SOD1 Superoxide dismutase [Cu-Zn], Canis lupus

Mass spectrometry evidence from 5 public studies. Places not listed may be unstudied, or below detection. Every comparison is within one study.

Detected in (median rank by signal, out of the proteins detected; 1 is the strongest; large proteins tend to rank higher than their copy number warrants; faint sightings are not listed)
- endothelial colony-forming cells	rank 190 of 7200 (1 study)
- cerebrospinal fluid	rank 78 of 1000 (1 study)
- MDCK cells	rank 200 of 740 (1 study)
- mammary tumor	rank 530 of 2000 (1 study)
- SI-6 cells (Canis lupus familiaris with Influenza A virus)	rank 590 of 1300 (1 study)
- MDCK cells (Canis lupus familiaris with Influenza A virus)	rank 600 of 1300 (1 study)

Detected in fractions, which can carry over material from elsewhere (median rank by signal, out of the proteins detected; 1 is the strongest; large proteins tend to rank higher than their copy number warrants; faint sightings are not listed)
- cerebrospinal fluid, extracellular vesicles	rank 140 of 1300 (1 study)
- cerebrospinal fluid, SEC fraction 5	rank 210 of 1200 (1 study)

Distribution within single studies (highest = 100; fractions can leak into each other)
- fractions of cerebrospinal fluid: whole 100, extracellular vesicles 36, SEC fraction 5 14, depleted of abundant proteins 6, down to SEC fraction 4 4

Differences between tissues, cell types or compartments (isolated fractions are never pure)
- SEC fraction 3 (EV-enriched) vs intact CSF [pooled cerebrospinal fluid from dogs]: 2.8× lower (n=3)
- SEC fraction 3 vs SEC fraction 4 [pooled cerebrospinal fluid from dogs]: 4.8× higher (n=3)